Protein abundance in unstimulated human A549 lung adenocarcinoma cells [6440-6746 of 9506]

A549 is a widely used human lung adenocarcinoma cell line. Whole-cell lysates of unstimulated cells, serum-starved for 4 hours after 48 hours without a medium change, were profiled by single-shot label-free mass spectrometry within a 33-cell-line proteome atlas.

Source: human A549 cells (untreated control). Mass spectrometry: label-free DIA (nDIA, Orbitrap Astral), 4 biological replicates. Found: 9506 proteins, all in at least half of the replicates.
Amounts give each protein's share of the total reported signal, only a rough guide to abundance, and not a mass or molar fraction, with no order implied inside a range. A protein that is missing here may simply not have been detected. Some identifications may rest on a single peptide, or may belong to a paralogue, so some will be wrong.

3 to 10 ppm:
ABL1 (Tyrosine-protein kinase ABL1) [P00519]
ADCY3 (Adenylate cyclase type 3) [O60266]
ADCY6 (Adenylate cyclase type 6) [O43306]
ADH6 (Alcohol dehydrogenase 6) [P28332]
AIRIM (AFG2-interacting ribosome maturation factor) [Q9NX04]
ALAS1 (5-aminolevulinate synthase, non-specific, mitochondrial) [P13196]
ALKBH4 (Alpha-ketoglutarate-dependent dioxygenase alkB homolog 4) [Q9NXW9]
AMBRA1 (Activating molecule in BECN1-regulated autophagy protein 1) [Q9C0C7]
ANKRD40 (Ankyrin repeat domain-containing protein 40) [Q6AI12]
ANKRD40CL (Putative ANKRD40 C-terminal-like protein) [Q53H64]
APOBEC3C (DNA dC->dU-editing enzyme APOBEC-3C) [Q9NRW3]
ARHGAP8 (Rho GTPase-activating protein 8) [P85298]
ARHGEF10L (Rho guanine nucleotide exchange factor 10-like protein) [Q9HCE6]
ARID3A (AT-rich interactive domain-containing protein 3A) [Q99856]
ARSB (Arylsulfatase B) [P15848]
ASB3 (Ankyrin repeat and SOCS box protein 3) [Q9Y575]
ATF2 (Cyclic AMP-dependent transcription factor ATF-2) [P15336]
ATG14 (Beclin 1-associated autophagy-related key regulator) [Q6ZNE5]
ATG4A (Cysteine protease ATG4A) [Q8WYN0]
ATP13A3 (Polyamine-transporting ATPase 13A3) [Q9H7F0]
ATP8B1 (Phospholipid-transporting ATPase IC) [O43520]
BANP (Protein BANP) [Q8N9N5]
BBS7 (BBSome complex member BBS7) [Q8IWZ6]
BCAR3 (Breast cancer anti-estrogen resistance protein 3) [O75815]
BCL2L11 (Bcl-2-like protein 11) [O43521]
BTBD2 (BTB/POZ domain-containing protein 2) [Q9BX70]
C18orf21 (UPF0711 protein C18orf21) [Q32NC0]
C1orf159 (Uncharacterized protein C1orf159) [Q96HA4]
C2orf72 (Uncharacterized protein C2orf72) [A6NCS6]
C6orf120 (UPF0669 protein C6orf120) [Q7Z4R8]
CAB39L (Calcium-binding protein 39-like) [Q9H9S4]
CABLES1 (CDK5 and ABL1 enzyme substrate 1) [Q8TDN4]
CASTOR1 (Cytosolic arginine sensor for mTORC1 subunit 1) [Q8WTX7]
CBLB (E3 ubiquitin-protein ligase CBL-B) [Q13191]
CCDC186 (Coiled-coil domain-containing protein 186) [Q7Z3E2]
CCDC92 (Coiled-coil domain-containing protein 92) [Q53HC0]
CCNY (Cyclin-Y) [Q8ND76]
CDC42EP1 (Cdc42 effector protein 1) [Q00587]
CDK5RAP2 (CDK5 regulatory subunit-associated protein 2) [Q96SN8]
CDPF1 (Cysteine-rich DPF motif domain-containing protein 1) [Q6NVV7]
CENPI (Centromere protein I) [Q92674]
CENPQ (Centromere protein Q) [Q7L2Z9]
CEP350 (Centrosome-associated protein 350) [Q5VT06]
CEP76 (Centrosomal protein of 76 kDa) [Q8TAP6]
CHD9 (Chromodomain-helicase-DNA-binding protein 9) [Q3L8U1]
CHML (Rab proteins geranylgeranyltransferase component A 2) [P26374]
CHN1 (N-chimaerin) [P15882]
CKAP2L (Cytoskeleton-associated protein 2-like) [Q8IYA6]
CLEC16A (Protein CLEC16A) [Q2KHT3]
CLK4 (Dual specificity protein kinase CLK4) [Q9HAZ1]
CLN8 (Protein CLN8) [Q9UBY8]
CMTM3 (CKLF-like MARVEL transmembrane domain-containing protein 3) [Q96MX0]
CNEP1R1 (Nuclear envelope phosphatase-regulatory subunit 1) [Q8N9A8]
CNOT8 (CCR4-NOT transcription complex subunit 8) [Q9UFF9]
COBLL1 (Cordon-bleu protein-like 1) [Q53SF7]
COMMD6 (COMM domain-containing protein 6) [Q7Z4G1]
COQ10B (Coenzyme Q-binding protein COQ10 homolog B, mitochondrial) [Q9H8M1]
CRCP (DNA-directed RNA polymerase III subunit RPC9) [O75575]
CSGALNACT2 (Chondroitin sulfate N-acetylgalactosaminyltransferase 2) [Q8N6G5]
DAXX (Death domain-associated protein 6) [Q9UER7]
DCAF5 (DDB1- and CUL4-associated factor 5) [Q96JK2]
DCUN1D3 (DCN1-like protein 3) [Q8IWE4]
DDHD1 (Phospholipase DDHD1) [Q8NEL9]
DENND10 (DENN domain-containing protein 10) [Q8TCE6]
DGKD (Diacylglycerol kinase delta) [Q16760]
DNAJC30 (DnaJ homolog subfamily C member 30, mitochondrial) [Q96LL9]
DOCK4 (Dedicator of cytokinesis protein 4) [Q8N1I0]
DOCK8 (Dedicator of cytokinesis protein 8) [Q8NF50]
DPP8 (Dipeptidyl peptidase 8) [Q6V1X1]
DPYD (Dihydropyrimidine dehydrogenase [NADP(+)]) [Q12882]
DROSHA (Ribonuclease 3) [Q9NRR4]
DTWD2 (tRNA-uridine aminocarboxypropyltransferase 2) [Q8NBA8]
DYM (Dymeclin) [Q7RTS9]
DYNLT2B (Dynein light chain Tctex-type protein 2B) [Q8WW35]
DYRK1B (Dual specificity tyrosine-phosphorylation-regulated kinase 1B) [Q9Y463]
EAF1 (ELL-associated factor 1) [Q96JC9]
EEPD1 (Endonuclease/exonuclease/phosphatase family domain-containing protein 1) [Q7L9B9]
EMB (Embigin) [Q6PCB8]
FAM186A (Protein FAM186A) [A6NE01]
FAM3A (Protein FAM3A) [P98173]
FBN2 (Fibrillin-2) [P35556]
FBRS (Probable fibrosin-1) [Q9HAH7]
FBXL20 (F-box/LRR-repeat protein 20) [Q96IG2]
FBXO4 (F-box only protein 4) [Q9UKT5]
FLCN (Folliculin) [Q8NFG4]
FOXP4 (Forkhead box protein P4) [Q8IVH2]
GABRA5 (Gamma-aminobutyric acid receptor subunit alpha-5) [P31644]
GALC (Galactocerebrosidase) [P54803]
GALNT4 (Polypeptide N-acetylgalactosaminyltransferase 4) [Q8N4A0]
GALT (Galactose-1-phosphate uridylyltransferase) [P07902]
GDPD1 (Lysophospholipase D GDPD1) [Q8N9F7]
GIGYF1 (GRB10-interacting GYF protein 1) [O75420]
GLI2 (Zinc finger protein GLI2) [P10070]
GMEB1 (Glucocorticoid modulatory element-binding protein 1) [Q9Y692]
GNA12 (Guanine nucleotide-binding protein subunit alpha-12) [Q03113]
GPAM (Glycerol-3-phosphate acyltransferase 1, mitochondrial) [Q9HCL2]
GPR180 (Integral membrane protein GPR180) [Q86V85]
GPRIN2 (G protein-regulated inducer of neurite outgrowth 2) [O60269]
GRAMD1B (Protein Aster-B) [Q3KR37]
GRK6 (G protein-coupled receptor kinase 6) [P43250]
GTF2H3 (General transcription factor IIH subunit 3) [Q13889]
GTPBP3 (5-taurinomethyluridine-[tRNA] synthase subunit GTPB3, mitochondrial) [Q969Y2]
HAUS1 (HAUS augmin-like complex subunit 1) [Q96CS2]
HAUS7 (HAUS augmin-like complex subunit 7) [Q99871]
HELZ2 (3'-5' exoribonuclease HELZ2) [Q9BYK8]
HEMK2 (Methyltransferase HEMK2) [Q9Y5N5]
HERC5 (E3 ISG15--protein ligase HERC5) [Q9UII4]
HFE (Hereditary hemochromatosis protein) [Q30201]
HK2 (Hexokinase-2) [P52789]
HMGN5 (High mobility group nucleosome-binding domain-containing protein 5) [P82970]
HOOK1 (Protein Hook homolog 1) [Q9UJC3]
IFI27L2 (Interferon alpha-inducible protein 27-like protein 2) [Q9H2X8]
IFT22 (Intraflagellar transport protein 22 homolog) [Q9H7X7]
IFT52 (Intraflagellar transport protein 52 homolog) [Q9Y366]
IFT70A (Intraflagellar transport protein 70A) [Q86WT1]
IGFBP1 (Insulin-like growth factor-binding protein 1) [P08833]
IL17RA (Interleukin-17 receptor A) [Q96F46]
ING2 (Inhibitor of growth protein 2) [Q9H160]
ING4 (Inhibitor of growth protein 4) [Q9UNL4]
IPO13 (Importin-13) [O94829]
ITPKB (Inositol-trisphosphate 3-kinase B) [P27987]
JMJD1C (Probable JmjC domain-containing histone demethylation protein 2C) [Q15652]
KAT2A (Histone acetyltransferase KAT2A) [Q92830]
KAT5 (Histone acetyltransferase KAT5) [Q92993]
KATNAL1 (Katanin p60 ATPase-containing subunit A-like 1) [Q9BW62]
KDM6A (Lysine-specific demethylase 6A) [O15550]
KIF18A (Kinesin-like protein KIF18A) [Q8NI77]
KIF18B (Kinesin-like protein KIF18B) [Q86Y91]
KLHL22 (Kelch-like protein 22) [Q53GT1]
KLHL42 (Kelch-like protein 42) [Q9P2K6]
KMT5B (Histone-lysine N-methyltransferase KMT5B) [Q4FZB7]
KNL1 (Outer kinetochore KNL1 complex subunit KNL1) [Q8NG31]
L1CAM (Neural cell adhesion molecule L1) [P32004]
LCMT2 (tRNA wybutosine-synthesizing protein 4) [O60294]
LENG9 (Leukocyte receptor cluster member 9) [Q96B70]
LMBR1 (Limb region 1 protein homolog) [Q8WVP7]
LMOD2 (Leiomodin-2) [Q6P5Q4]
LONRF2 (LON peptidase N-terminal domain and RING finger protein 2) [Q1L5Z9]
LPIN1 (Phosphatidate phosphatase LPIN1) [Q14693]
LRATD2 (Protein LRATD2) [Q96KN1]
LYRM2 (LYR motif-containing protein 2) [Q9NU23]
MAD2L1BP (MAD2L1-binding protein) [Q15013]
MAGI3 (Membrane-associated guanylate kinase, WW and PDZ domain-containing protein 3) [Q5TCQ9]
MAP4K2 (Mitogen-activated protein kinase kinase kinase kinase 2) [Q12851]
MCC (Colorectal mutant cancer protein) [P23508]
MCRS1 (Microspherule protein 1) [Q96EZ8]
MED28 (Mediator of RNA polymerase II transcription subunit 28) [Q9H204]
MEGF9 (Multiple epidermal growth factor-like domains protein 9) [Q9H1U4]
METTL2A (tRNA N(3)-cytidine methyltransferase METTL2A) [Q96IZ6]
METTL9 (Protein-L-histidine N-pros-methyltransferase) [Q9H1A3]
MEX3B (RNA-binding protein MEX3B) [Q6ZN04]
MIDEAS (Mitotic deacetylase-associated SANT domain protein) [Q6PJG2]
MIS18BP1 (Mis18-binding protein 1) [Q6P0N0]
MON1B (Vacuolar fusion protein MON1 homolog B) [Q7L1V2]
MPLKIP (M-phase-specific PLK1-interacting protein) [Q8TAP9]
MPV17 (Mitochondrial inner membrane protein Mpv17) [P39210]
MRPL35 (Large ribosomal subunit protein bL35m) [Q9NZE8]
MTRES1 (Mitochondrial transcription rescue factor 1) [Q9P0P8]
MTSS2 (Protein MTSS 2) [Q765P7]
NAAA (N-acylethanolamine-hydrolyzing acid amidase) [Q02083]
NAB1 (NGFI-A-binding protein 1) [Q13506]
NABP2 (SOSS complex subunit B1) [Q9BQ15]
NACA4P (Putative nascent polypeptide-associated complex subunit alpha-like protein) [Q9BZK3]
NANP (N-acylneuraminate-9-phosphatase) [Q8TBE9]
NDOR1 (NADPH-dependent diflavin oxidoreductase 1) [Q9UHB4]
NDUFAF6 (NADH dehydrogenase (ubiquinone) complex I, assembly factor 6) [Q330K2]
NEBL (Nebulette) [O76041]
NEMP1 (Nuclear envelope integral membrane protein 1) [O14524]
NHEJ1 (Non-homologous end-joining factor 1) [Q9H9Q4]
NPRL3 (GATOR1 complex protein NPRL3) [Q12980]
NUDT11 (Diphosphoinositol polyphosphate phosphohydrolase 3-beta) [Q96G61]
NUDT14 (Uridine diphosphate glucose pyrophosphatase NUDT14) [O95848]
NXT1 (NTF2-related export protein 1) [Q9UKK6]
OPHN1 (Oligophrenin-1) [O60890]
PACS2 (Phosphofurin acidic cluster sorting protein 2) [Q86VP3]
PAXIP1 (PAX-interacting protein 1) [Q6ZW49]
PCDH9 (Protocadherin-9) [Q9HC56]
PCMTD1 (Protein-L-isoaspartate O-methyltransferase domain-containing protein 1) [Q96MG8]
PDCD2 (Programmed cell death protein 2) [Q16342]
PDE1C (Dual specificity calcium/calmodulin-dependent 3',5'-cyclic nucleotide phosphodiesterase 1C) [Q14123]
PDPK1 (3-phosphoinositide-dependent protein kinase 1) [O15530]
PDSS2 (All trans-polyprenyl-diphosphate synthase PDSS2) [Q86YH6]
PEAK1 (Inactive tyrosine-protein kinase PEAK1) [Q9H792]
PGGHG (Protein-glucosylgalactosylhydroxylysine glucosidase) [Q32M88]
PI4K2B (Phosphatidylinositol 4-kinase type 2-beta) [Q8TCG2]
PIGB (GPI alpha-1,2-mannosyltransferase 3) [Q92521]
PLEK2 (Pleckstrin-2) [Q9NYT0]
PLEKHF1 (Pleckstrin homology domain-containing family F member 1) [Q96S99]
PLEKHO2 (Pleckstrin homology domain-containing family O member 2) [Q8TD55]
PLSCR3 (Phospholipid scramblase 3) [Q9NRY6]
PMS2P11 (Putative postmeiotic segregation increased 2-like protein 11) [Q13670]
PNMA1 (Paraneoplastic antigen Ma1) [Q8ND90]
POLK (DNA polymerase kappa) [Q9UBT6]
POLR3K (DNA-directed RNA polymerase III subunit RPC10) [Q9Y2Y1]
PPM1H (Protein phosphatase 1H) [Q9ULR3]
PPP1R14A (Protein phosphatase 1 regulatory subunit 14A) [Q96A00]
PPP1R37 (Protein phosphatase 1 regulatory subunit 37) [O75864]
PPP6R2 (Serine/threonine-protein phosphatase 6 regulatory subunit 2) [O75170]
PRDM10 (PR domain zinc finger protein 10) [Q9NQV6]
PRKAR1B (cAMP-dependent protein kinase type I-beta regulatory subunit) [P31321]
PRKCE (Protein kinase C epsilon type) [Q02156]
PRPF18 (Pre-mRNA-splicing factor 18) [Q99633]
PRPF40B (Pre-mRNA-processing factor 40 homolog B) [Q6NWY9]
PRR14 (Proline-rich protein 14) [Q9BWN1]
PTAR1 (Protein prenyltransferase alpha subunit repeat-containing protein 1) [Q7Z6K3]
PTP4A1 (Protein tyrosine phosphatase type IVA 1) [Q93096]
PTPRS (Receptor-type tyrosine-protein phosphatase S) [Q13332]
PTS (6-pyruvoyl tetrahydrobiopterin synthase) [Q03393]
PTTG1IP (Pituitary tumor-transforming gene 1 protein-interacting protein) [P53801]
QSER1 (Glutamine and serine-rich protein 1) [Q2KHR3]
RABL2A (Rab-like protein 2A) [Q9UBK7]
RAD1 (Cell cycle checkpoint protein RAD1) [O60671]
RAD51 (DNA repair protein RAD51 homolog 1) [Q06609]
RAMACL (RNA guanine-N7 methyltransferase-activating subunit-like protein) [A0A3B3IU46]
RAP1GAP2 (Rap1 GTPase-activating protein 2) [Q684P5]
RASSF8 (Ras association domain-containing protein 8) [Q8NHQ8]
RB1CC1 (RB1-inducible coiled-coil protein 1) [Q8TDY2]
RBL1 (Retinoblastoma-like protein 1) [P28749]
RBM41 (RNA-binding protein 41) [Q96IZ5]
RC3H1 (Roquin-1) [Q5TC82]
REEP6 (Receptor expression-enhancing protein 6) [Q96HR9]
RFLNB (Refilin-B) [Q8N5W9]
RNF169 (E3 ubiquitin-protein ligase RNF169) [Q8NCN4]
RNF19A (E3 ubiquitin-protein ligase RNF19A) [Q9NV58]
RRN3 (RNA polymerase I-specific transcription initiation factor RRN3) [Q9NYV6]
RSBN1 (Lysine-specific demethylase 9) [Q5VWQ0]
RTTN (Rotatin) [Q86VV8]
SAC3D1 (SAC3 domain-containing protein 1) [A6NKF1]
SAMD9 (Sterile alpha motif domain-containing protein 9) [Q5K651]
SAP30 (Histone deacetylase complex subunit SAP30) [O75446]
SCAP (Sterol regulatory element-binding protein cleavage-activating protein) [Q12770]
SELENON (Selenoprotein N) [Q9NZV5]
SELENOT (Thioredoxin reductase-like selenoprotein T) [P62341]
SEMA3C (Semaphorin-3C) [Q99985]
SEPSECS (O-phosphoseryl-tRNA(Sec) selenium transferase) [Q9HD40]
SERPINE2 (Glia-derived nexin) [P07093]
SGO2 (Shugoshin 2) [Q562F6]
SH2B1 (SH2B adapter protein 1) [Q9NRF2]
SHB (SH2 domain-containing adapter protein B) [Q15464]
SLC25A35 (Solute carrier family 25 member 35) [Q3KQZ1]
SLC25A44 (Solute carrier family 25 member 44) [Q96H78]
SLC25A46 (Mitochondrial outer membrane protein SLC25A46) [Q96AG3]
SLC35A3 (UDP-N-acetylglucosamine transporter) [Q9Y2D2]
SLC35B3 (Adenosine 3'-phospho 5'-phosphosulfate transporter 2) [Q9H1N7]
SLC38A10 (Solute carrier family 38 member 10) [Q9HBR0]
SMYD2 (N-lysine methyltransferase SMYD2) [Q9NRG4]
SMYD4 (Protein-lysine N-methyltransferase SMYD4) [Q8IYR2]
SNX11 (Sorting nexin-11) [Q9Y5W9]
SNX14 (Sorting nexin-14) [Q9Y5W7]
SNX24 (Sorting nexin-24) [Q9Y343]
SNX25 (Sorting nexin-25) [Q9H3E2]
SP110 (Sp110 nuclear body protein) [Q9HB58]
SPICE1 (Spindle and centriole-associated protein 1) [Q8N0Z3]
SSBP3 (Single-stranded DNA-binding protein 3) [Q9BWW4]
STARD13 (StAR-related lipid transfer protein 13) [Q9Y3M8]
STIM2 (Stromal interaction molecule 2) [Q9P246]
SUFU (Suppressor of fused homolog) [Q9UMX1]
SZT2 (KICSTOR complex protein SZT2) [Q5T011]
TADA1 (Transcriptional adapter 1) [Q96BN2]
TAF10 (Transcription initiation factor TFIID subunit 10) [Q12962]
TAF1C (TATA box-binding protein-associated factor RNA polymerase I subunit C) [Q15572]
TAGLN (Transgelin) [Q01995]
TATDN3 (Deoxyribonuclease TATDN3) [Q17R31]
TBC1D20 (TBC1 domain family member 20) [Q96BZ9]
TBXAS1 (Thromboxane-A synthase) [P24557]
TCEAL1 (Transcription elongation factor A protein-like 1) [Q15170]
TCTN3 (Tectonic-3) [Q6NUS6]
TDRKH (Tudor and KH domain-containing protein) [Q9Y2W6]
TGFB2 (Transforming growth factor beta-2 proprotein) [P61812]
THSD4 (Thrombospondin type-1 domain-containing protein 4) [Q6ZMP0]
TIMM17A (Mitochondrial import inner membrane translocase subunit Tim17-A) [Q99595]
TLCD4 (TLC domain-containing protein 4) [Q96MV1]
TLE5 (TLE family member 5) [Q08117]
TMEM132A (Transmembrane protein 132A) [Q24JP5]
TMEM181 (Transmembrane protein 181) [Q9P2C4]
TMEM184C (Transmembrane protein 184C) [Q9NVA4]
TMEM38B (Trimeric intracellular cation channel type B) [Q9NVV0]
TMEM68 (DGAT1/2-independent enzyme synthesizing storage lipids) [Q96MH6]
TMPPE (Transmembrane protein with metallophosphoesterase domain) [Q6ZT21]
TNC (Tenascin) [P24821]
TNFRSF10A (Tumor necrosis factor receptor superfamily member 10A) [O00220]
TNRC6B (Trinucleotide repeat-containing gene 6B protein) [Q9UPQ9]
TRAPPC10 (Trafficking protein particle complex subunit 10) [P48553]
TRAPPC9 (Trafficking protein particle complex subunit 9) [Q96Q05]
TRIM9 (E3 ubiquitin-protein ligase TRIM9) [Q9C026]
TUFT1 (Tuftelin) [Q9NNX1]
TUSC2 (Tumor suppressor candidate 2) [O75896]
TVP23B (Golgi apparatus membrane protein TVP23 homolog B) [Q9NYZ1]
UIMC1 (BRCA1-A complex subunit RAP80) [Q96RL1]
UNC13B (Protein unc-13 homolog B) [O14795]
USF2 (Upstream stimulatory factor 2) [Q15853]
USP42 (Ubiquitin carboxyl-terminal hydrolase 42) [Q9H9J4]
USP6NL (USP6 N-terminal-like protein) [Q92738]
VRK3 (Serine/threonine-protein kinase VRK3) [Q8IV63]
WDR47 (WD repeat-containing protein 47) [O94967]
WWTR1 (WW domain-containing transcription regulator protein 1) [Q9GZV5]
ZEB1 (Zinc finger E-box-binding homeobox 1) [P37275]
ZFAND1 (AN1-type zinc finger protein 1) [Q8TCF1]
ZFP36L2 (mRNA decay activator protein ZFP36L2) [P47974]
ZFYVE26 (Zinc finger FYVE domain-containing protein 26) [Q68DK2]
ZNF350 (Zinc finger protein 350) [Q9GZX5]
ZNF414 (Zinc finger protein 414) [Q96IQ9]
ZNF444 (Zinc finger protein 444) [Q8N0Y2]
ZNF511 (Zinc finger protein 511) [Q8NB15]
ZNF629 (Zinc finger protein 629) [Q9UEG4]
ZNF740 (Zinc finger protein 740) [Q8NDX6]
ZNF791 (Zinc finger protein 791) [Q3KP31]